Arabidopsis thaliana RGTA1 (Geranylgeranyl transferase type-2 subunit alpha 1)

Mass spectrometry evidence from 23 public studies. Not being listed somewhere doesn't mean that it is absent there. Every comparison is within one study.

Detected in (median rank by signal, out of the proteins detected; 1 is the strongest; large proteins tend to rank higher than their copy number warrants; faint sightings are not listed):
  cell suspension culture [#1600 of 4800 (1 study)]
  cultured cells [#1400 of 3500 (3 studies, 1400 to 2400)]
  root [#2100 of 6600 (5 studies, 1600 to 3100)]
  leaf epidermis [#2100 of 3700 (1 study)]
  seedling [#2900 of 5800 (7 studies, 2100 to 4000)]
  leaf [#2600 of 4300 (1 study)]
  leaf epidermis (Arabidopsis thaliana with Fusarium graminearum) [#2500 of 3600 (1 study)]
  seed [#3900 of 7800 (1 study)]

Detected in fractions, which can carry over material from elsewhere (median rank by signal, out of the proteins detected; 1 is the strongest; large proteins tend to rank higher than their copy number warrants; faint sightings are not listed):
  hypocotyl, cytosol [#770 of 2900 (1 study)]
  cell suspension culture, soluble fraction [#1700 of 6000 (1 study)]

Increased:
  imbibed (48 h) vs freshly harvested seeds, polysomal fraction [seeds of Arabidopsis thaliana accession Col-0]: 3.4× (n=3)
  carbon starvation vs control with carbon [Arabidopsis thaliana Col-0 plants]: 1.6× (n=4)
  carbon starvation vs control with carbon, in atg5 knockout [Arabidopsis thaliana plants]: 1.6× (n=4)
  nitrogen starvation vs control with nitrogen, in atg5 knockout [Arabidopsis thaliana plants]: 1.9× (n=4)
  nitrogen starvation vs control with nitrogen, in atg7 knockout [Arabidopsis thaliana plants]: 2× (n=4); this study has 2 more such comparisons

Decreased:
  Cvi-0 vs Col-0, imbibed seeds, monosomal fraction [seeds of Arabidopsis thaliana accession Cvi-0 vs seeds of Arabidopsis thaliana accession Col-0]: 4.5× (n=3)
  Cvi-0 vs Col-0, imbibed seeds, polysomal fraction [seeds of Arabidopsis thaliana accession Cvi-0 vs seeds of Arabidopsis thaliana accession Col-0]: 2.5× (n=3)